Large ribosomal subunit protein uL13m (MRPL13), Homo sapiens [Q9BYD1] (entries 1 to 249 of 749)

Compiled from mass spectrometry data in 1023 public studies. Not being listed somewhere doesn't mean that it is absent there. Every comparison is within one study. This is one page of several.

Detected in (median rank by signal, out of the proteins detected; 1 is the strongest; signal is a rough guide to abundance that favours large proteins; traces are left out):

* OMM2.5 cells — no. 54 of 3400 (1 study)
* 143B cells — no. 240 of 4500 (1 study)
* IMR-32 cells — no. 220 of 3200 (1 study)
* PEO1 cells — no. 440 of 6300 (1 study)
* PNT1A cells — no. 480 of 5300 (1 study)
* OV231 cells — no. 620 of 7200 (1 study)
* glioblastoma primary cells — no. 460 of 3200 (1 study)
* H4 cells — no. 670 of 5100 (1 study)
* CD4+ CAR-T cells — no. 680 of 5100 (1 study)
* VL-17A cells — no. 750 of 6100 (1 study)
* dermal lymphatic endothelial cells — no. 680 of 4600 (1 study)
* imBMEP-A cells — no. 730 of 3500 (1 study)
* prostate tumor orthograft (Homo sapiens with Mus musculus) — no. 680 of 3000 (1 study)
* HEK293T cells (Homo sapiens with Severe acute respiratory syndrome coronavirus 2) — no. 930 of 5200 (1 study)
* skin organoid epidermis — no. 1100 of 7100 (1 study)
* occipital artery — no. 850 of 4200 (1 study)
* cancer-associated fibroblasts — no. 1100 of 6700 (2 studies, 150 to 2000)
* H1944 cells — no. 680 of 2700 (1 study)
* OVCAR-3 cells — no. 1100 of 7300 (3 studies, 860 to 2700)
* H1975 cells — no. 760 of 3000 (1 study)
* iPSC-derived dopaminergic neurons — no. 1300 of 8800 (1 study)
* H441 cells — no. 1300 of 7700 (2 studies, 1000 to 1500)
* HPAC cells — no. 1100 of 6100 (1 study)
* head and neck squamous cell carcinoma tumor — no. 1400 of 9200 (1 study)
* LS180 cells — no. 1500 of 11000 (1 study)
* N/TERT keratinocytes — no. 1000 of 4700 (1 study)
* Flp-In T-REx 293 cells — no. 1400 of 8300 (1 study)
* THP-1 macrophages (Homo sapiens with Vaccinia virus) — no. 1300 of 7200 (1 study)
* LNCaP cells — no. 1100 of 5000 (8 studies, middle half 950 to 1300)
* prostate cancer organoids — no. 1300 of 7100 (1 study)
* NCI-H660 cells — no. 1600 of 9500 (1 study)
* OV81.2 cells — no. 1400 of 7200 (1 study)
* HT-29 cells — no. 1400 of 7100 (6 studies, 470 to 2700)
* JeKo-1 cells — no. 1200 of 5500 (1 study)
* temporal artery — no. 1100 of 4200 (1 study)
* KYSE-270 cells — no. 1500 of 8300 (1 study)
* SW1463 cells — no. 1600 of 8600 (1 study)
* hepatocyte-like cells — no. 960 of 3300 (1 study)
* CD4+ T cells — no. 1500 of 7700 (2 studies, 1000 to 1900)
* RH36 cells — no. 1100 of 4300 (1 study)
* K029A cells — no. 1400 of 6600 (1 study)
* SK-N-BE(2)-C cells — no. 1200 of 4700 (1 study)
* rectal cancer — no. 1100 of 4000 (1 study)
* Calu-3 cells — no. 1500 of 7400 (2 studies, 1400 to 1500)
* KGN cells — no. 1100 of 4100 (3 studies, 940 to 3100)
* HL-60 cells — no. 1200 of 4600 (6 studies, 810 to 2100)
* hepatic progenitor cells — no. 1000 of 3400 (1 study)
* SW1710 cells — no. 870 of 2500 (1 study)
* SU.86.86 cells — no. 1500 of 7900 (1 study)
* aortic smooth muscle cells — no. 1300 of 5300 (1 study)
* hematopoietic stem cells — no. 1000 of 3500 (1 study)
* bladder cancer cell lines — no. 1200 of 4900 (1 study)
* GAMG cells — no. 1500 of 7000 (2 studies, 820 to 2100)
* HepG2 cells — no. 1400 of 5800 (21 studies, middle half 1200 to 1700)
* ChiPS4 cells — no. 1100 of 3900 (1 study)
* proximal tubular epithelial cells — no. 1500 of 6400 (1 study)
* pancreatic cancer cells — no. 1400 of 6300 (3 studies, 350 to 4000)
* T-REx-293 cells — no. 1500 of 7100 (2 studies, 860 to 2200)
* 293T cells — no. 1600 of 7600 (1 study)
* 293T cells (Homo sapiens with Severe acute respiratory syndrome coronavirus 2) — no. 1600 of 7600 (1 study)
* MAST109 cells — no. 1800 of 8700 (1 study)
* H1299 cells — no. 1700 of 7500 (2 studies, 1600 to 1700)
* induced pluripotent stem cells — no. 1700 of 7500 (16 studies, middle half 1300 to 2100)
* NCI-H23 cells — no. 1500 of 6100 (2 studies, 1100 to 1900)
* PSN1 cells — no. 1800 of 8900 (1 study)
* MD55A3 cells — no. 1700 of 7700 (1 study)
* VCaP cells — no. 1500 of 6300 (2 studies, 1200 to 1900)
* RERF-LC-KJ cells — no. 1100 of 3300 (1 study)
* Mast97 cells — no. 1800 of 8700 (1 study)
* RD cells — no. 1700 of 7700 (2 studies, 1100 to 2300)
* mobilized peripheral blood CD34+ cells — no. 1800 of 8300 (1 study)
* embryonic stem cells — no. 1600 of 7100 (6 studies, 1200 to 4900)
* 22Rv1 cells — no. 1400 of 5100 (9 studies, middle half 960 to 1800)
* pericytes — no. 1600 of 6500 (1 study)
* KM12C cells — no. 1600 of 6800 (1 study)
* A2780 cells — no. 1700 of 7300 (3 studies, 1300 to 1900)
* KCNR cells — no. 1900 of 8700 (1 study)
* Caki-1 cells — no. 1100 of 2800 (2 studies, 200 to 1900)
* N/TERT-1 keratinocytes — no. 1700 of 6900 (1 study)
* HPAF-II cells — no. 1400 of 4900 (1 study)
* amniotic fluid cells — no. 1100 of 2700 (1 study)
* HaCaT cells — no. 1500 of 5300 (6 studies, 550 to 2700)
* JHOC-5 cells — no. 1700 of 6900 (2 studies, 1400 to 2000)
* EA.hy926 cells — no. 1800 of 7900 (2 studies, 1600 to 2000)
* HCT-15 cells — no. 1600 of 5900 (2 studies, 290 to 2800)
* lung adenocarcinoma cells — no. 1700 of 7100 (2 studies, 510 to 3000)
* A431 cells — no. 1800 of 7900 (3 studies, 1500 to 2800)
* U-87 MG cells — no. 1800 of 7900 (2 studies, 1500 to 2200)
* prostate cancer cells — no. 1400 of 4500 (4 studies, 740 to 1800)
* type 2 skeletal muscle fibers — no. 910 of 1900 (1 study)
* diffuse intrinsic pontine glioma cells — no. 1200 of 3300 (1 study)
* SK-BR-3 cells — no. 1600 of 5600 (3 studies, 1500 to 3000)
* Huh1 cells — no. 1600 of 5900 (2 studies, 1100 to 2100)
* MCF10A cells — no. 1600 of 6000 (8 studies, middle half 1400 to 2000)
* induced hepatocytes — no. 1600 of 5900 (1 study)
* leukemic stem/progenitor cells — no. 1900 of 7800 (1 study)
* muscle-tendon tissue — no. 1200 of 3000 (1 study)
* Huh7 cells — no. 1800 of 7300 (10 studies, middle half 1400 to 2100)
* TT cells — no. 1900 of 8100 (1 study)
* Huh7 cells (Homo sapiens with Severe acute respiratory syndrome coronavirus 2) — no. 1700 of 5900 (2 studies, 1500 to 1800)
* iPSC-derived cardiomyocytes — no. 1500 of 4600 (6 studies, 650 to 1800)
* KM12 cells — no. 1800 of 6700 (1 study)
* colon — no. 1400 of 4400 (5 studies, 460 to 2800)
* NCI-H292 cells — no. 990 of 2000 (1 study)
* HEK293 Flp-In cells — no. 2000 of 8400 (1 study)
* skeletal muscle fibers — no. 860 of 1500 (2 studies)
* SH-SY5Y cells — no. 1900 of 7500 (13 studies, middle half 1700 to 2100)
* pluripotent stem cells — no. 1700 of 5600 (1 study)
* RD cells (Homo sapiens with Enterovirus A71) — no. 1100 of 2600 (1 study)
* BT12 cells — no. 1100 of 2400 (1 study)
* MelJuSo cells — no. 1600 of 5000 (2 studies, 1300 to 1900)
* iPSC-derived cardiac cells — no. 1900 of 6800 (1 study)
* QBI-293 cells — no. 1900 of 7000 (1 study)
* BT-474 cells — no. 1700 of 5800 (4 studies, 1500 to 2300)
* bile duct — no. 1500 of 4600 (1 study)
* iPSC-derived astrocytes — no. 1900 of 6800 (4 studies, 1000 to 2400)
* SW48 cells — no. 1300 of 3400 (1 study)
* LS174T cells — no. 1600 of 4700 (2 studies, 980 to 2200)
* stem cell-derived cerebral organoids — no. 1700 of 5600 (1 study)
* type 1 skeletal muscle fibers — no. 990 of 1900 (1 study)
* kidney cortex — no. 1800 of 6200 (1 study)
* H460 cells — no. 1600 of 4800 (2 studies, 640 to 2500)
* keratinocytes — no. 1500 of 4200 (4 studies, 1400 to 2100)
* Huh7 cells (Homo sapiens with MERS coronavirus) — no. 1900 of 6900 (1 study)
* BE(2)-C cells — no. 1700 of 5400 (2 studies, 1100 to 2300)
* PLB-985 cells — no. 1800 of 5900 (1 study)
* lung endothelial cells — no. 2200 of 8500 (1 study)
* Merkel cell carcinoma xenograft tumor (Homo sapiens with Mus musculus) — no. 2400 of 11000 (1 study)
* hESC-derived organoids — no. 2000 of 7200 (1 study)
* patient-derived tumoroids — no. 1900 of 6600 (1 study)
* LM3 cells — no. 1700 of 5300 (1 study)
* iPSC-derived myoblasts — no. 1800 of 5700 (1 study)
* MEG-01 cells — no. 2000 of 7300 (2 studies, 1800 to 2300)
* HEK293T cells — no. 1700 of 5500 (36 studies, middle half 1300 to 2300)
* KMS-34 cells — no. 1600 of 4700 (1 study)
* T24 cells — no. 1800 of 5700 (3 studies, 1600 to 3300)
* MM.1S cells — no. 1800 of 5600 (8 studies, middle half 1500 to 2500)
* HCT116 cells — no. 1800 of 5700 (29 studies, middle half 1600 to 2200)
* endothelial cells — no. 1200 of 2700 (2 studies, 680 to 1800)
* pericytes (Homo sapiens with Human immunodeficiency virus 1 with Severe acute respiratory syndrome coronavirus 2) — no. 1900 of 6500 (1 study)
* AML blasts — no. 1800 of 5800 (2 studies, 1100 to 2600)
* pericytes (Homo sapiens with Severe acute respiratory syndrome coronavirus 2) — no. 1900 of 6500 (1 study)
* BxPC-3 cells — no. 1400 of 3400 (2 studies)
* SK-MEL-28 cells — no. 2000 of 7000 (2 studies, 1500 to 2600)
* SD-1 cells — no. 1800 of 5700 (1 study)
* Flp-In 293 cells — no. 2100 of 7700 (1 study)
* Calu-3 cells (Homo sapiens with Severe acute respiratory syndrome coronavirus 2) — no. 2100 of 7400 (4 studies, 1600 to 2700)
* kidney endothelial cells — no. 2200 of 8500 (1 study)
* right atrium — no. 1700 of 5200 (2 studies, 1500 to 2000)
* cholangiocytes — no. 2100 of 7500 (1 study)
* HepAD38 cells — no. 1600 of 4400 (1 study)
* endothelial colony forming cells — no. 2200 of 8300 (1 study)
* valve interstitial cells — no. 2100 of 7600 (1 study)
* SK-N-SH cells — no. 1400 of 3300 (1 study)
* SaOS-2 cells — no. 2000 of 7000 (1 study)
* brain endothelial cells — no. 2300 of 8500 (1 study)
* A549 cells — no. 2000 of 6400 (23 studies, middle half 1600 to 2500)
* limbal epithelial stem cells — no. 1600 of 4100 (1 study)
* A549 cells (Homo sapiens with Influenza A virus) — no. 2100 of 7100 (4 studies, 1700 to 4100)
* iPSC-derived neurons — no. 2000 of 6800 (6 studies, 1500 to 2500)
* MV4-11 cells — no. 2000 of 6300 (6 studies, 1500 to 2700)
* MDA-MB-468 cells — no. 1800 of 5600 (5 studies, 1600 to 2900)
* differentiated neural progenitor cells — no. 1900 of 5900 (1 study)
* DLD-1 cells — no. 1700 of 4600 (7 studies, 840 to 2800)
* HT-1080 cells — no. 2200 of 8200 (3 studies, 1100 to 4400)
* HK-2 cells (Homo sapiens with Severe acute respiratory syndrome coronavirus 2) — no. 1600 of 4300 (1 study)
* ABC-1 cells — no. 1400 of 3300 (1 study)
* A1847 cells — no. 1600 of 4400 (1 study)
* A549 cells (Homo sapiens with Influenza B virus) — no. 1800 of 5300 (1 study)
* cancer cell lines — no. 2100 of 6900 (2 studies, 1600 to 2600)
* HSMM-C3 cells — no. 1600 of 4100 (1 study)
* urothelial tumoroids — no. 1500 of 3800 (1 study)
* MIA PaCa-2 cells — no. 2000 of 6100 (8 studies, middle half 1400 to 2500)
* LUHMES cells — no. 1700 of 4700 (2 studies, 1600 to 1900)
* AGS cells — no. 1800 of 5300 (3 studies, 1800 to 2100)
* Caco-2 cells — no. 1800 of 5200 (5 studies, 310 to 3600)
* dermal microvascular endothelial cells — no. 2100 of 6700 (2 studies, 1400 to 2700)
* NUGC-4 cells — no. 1200 of 2300 (1 study)
* colon cancer cells — no. 2000 of 6100 (1 study)
* gingival fibroblasts (Homo sapiens with Human alphaherpesvirus 1) — no. 1800 of 5200 (1 study)
* SNU-387 cells — no. 2000 of 6300 (2 studies, 1700 to 2400)
* OECM-1 cells — no. 2100 of 6700 (1 study)
* pancreatic islets — no. 2100 of 6900 (1 study)
* C3A cells — no. 1500 of 3400 (1 study)
* SW480 and SW620 cells — no. 1500 of 3700 (1 study)
* RKO cells — no. 2000 of 5900 (7 studies, 1700 to 3600)
* choroid plexus organoids — no. 2000 of 6300 (1 study)
* OE19 cells — no. 1500 of 3200 (1 study)
* gastric cancer cell lines — no. 2200 of 7500 (1 study)
* OVSAHO cells — no. 1800 of 5000 (1 study)
* A549-ACE2 cells (Homo sapiens with Severe acute respiratory syndrome-related coronavirus) — no. 1900 of 5700 (1 study)
* D283 Med cells — no. 2500 of 9600 (1 study)
* HPNE cells — no. 1800 of 4900 (1 study)
* heart left ventricle — no. 1900 of 5500 (3 studies, 1800 to 2200)
* HEK293 cells — no. 2000 of 6200 (42 studies, middle half 1400 to 2600)
* Hep3B2.1-7 cells — no. 2100 of 6600 (1 study)
* LNCaP AI cells — no. 2100 of 6700 (1 study)
* SUM159PT cells — no. 2000 of 5600 (5 studies, 1800 to 3900)
* HSC-6 cells — no. 1500 of 3200 (1 study)
* MFM223 and MDA-MB-231 cells — no. 2200 of 6900 (1 study)
* KM12SM cells — no. 2200 of 6700 (1 study)
* HBEC3-KT cells — no. 1800 of 4600 (1 study)
* lymphoma cell lines — no. 2500 of 9100 (1 study)
* cardiac organoids — no. 1900 of 5200 (2 studies, 1800 to 2000)
* astrocytes (Homo sapiens with Human immunodeficiency virus 1 with Severe acute respiratory syndrome coronavirus 2) — no. 2000 of 5600 (1 study)
* colorectal cancer organoids — no. 2100 of 6200 (3 studies, 1800 to 2400)
* Ewing sarcoma cells — no. 2300 of 7300 (1 study)
* jejunal enterocytes — no. 2100 of 6200 (1 study)
* iPSC-derived endothelial cells — no. 2200 of 6700 (1 study)
* glioma stem cells — no. 2400 of 8500 (2 studies, 2000 to 2800)
* EBC-1 cells — no. 1900 of 5000 (2 studies, 1500 to 2300)
* SIG-M5 cells — no. 2000 of 5800 (1 study)
* colorectal adenoma — no. 1900 of 5200 (2 studies, 1700 to 2100)
* A549 cells (Homo sapiens with Human adenovirus C serotype 5) — no. 2000 of 5600 (1 study)
* skeletal muscle — no. 1700 of 4200 (5 studies, 660 to 2400)
* SKM-1 cells — no. 2100 of 6000 (1 study)
* cultured breast cell line — no. 2200 of 6900 (1 study)
* MDA-MB-231-LM2 cells — no. 2000 of 5600 (1 study)
* SW480 cells — no. 2200 of 6900 (7 studies, 1400 to 3700)
* SK-N-SH cells (Homo sapiens with West Nile virus) — no. 1500 of 3200 (1 study)
* MCF-7 cells — no. 2000 of 5400 (25 studies, middle half 1500 to 2400)
* NBL-S cells — no. 1700 of 3900 (1 study)
* DKFZ-BT40 cells — no. 2000 of 5600 (1 study)
* ME-1 cells — no. 2100 of 5800 (1 study)
* induced neurons — no. 2200 of 6700 (4 studies, 1500 to 3000)
* SK-N-SH cells (Homo sapiens with Severe acute respiratory syndrome coronavirus 2) — no. 1800 of 4600 (1 study)
* microglia — no. 2300 of 7200 (1 study)
* skin fibroblasts — no. 1800 of 4500 (6 studies, 1500 to 2700)
* DU145 cells — no. 2100 of 6200 (2 studies, 1400 to 2900)
* A549-ACE2 cells (Homo sapiens with Severe acute respiratory syndrome coronavirus 2) — no. 2100 of 5700 (3 studies, 1900 to 3300)
* 451Lu cells — no. 1700 of 4000 (1 study)
* kidney tubules — no. 1900 of 5000 (1 study)
* pancreatic cancer cell lines — no. 1600 of 3500 (1 study)
* astrocytes (Homo sapiens with Severe acute respiratory syndrome coronavirus 2) — no. 2000 of 5600 (1 study)
* HUVEC-CS cells — no. 2100 of 5900 (1 study)
* HGEK-16 gingival keratinocytes — no. 1500 of 3100 (1 study)
* 1321N1 cells — no. 2800 of 11000 (1 study)
* KG-1 cells — no. 2100 of 6000 (1 study)
* WM239A cells — no. 2300 of 7200 (1 study)
* Ishikawa cells — no. 2000 of 5400 (2 studies, 2000 to 2100)
* iPSC-derived microglia — no. 2300 of 6700 (2 studies, 2100 to 2400)
* umbilical vein endothelial cells — no. 2100 of 5600 (4 studies, 1900 to 3200)
* liver endothelial cells — no. 2500 of 8400 (1 study)
* BLM cells — no. 2400 of 7700 (1 study)
* SW620 cells — no. 2300 of 6700 (4 studies, 1100 to 3400)
* OE33 cells — no. 1900 of 4600 (2 studies, 1800 to 1900)
* urothelial tumor cells — no. 1700 of 3700 (1 study)
* cardiac microtissue — no. 1600 of 3300 (1 study)
* AML cells — no. 2100 of 5800 (4 studies, 1700 to 2300)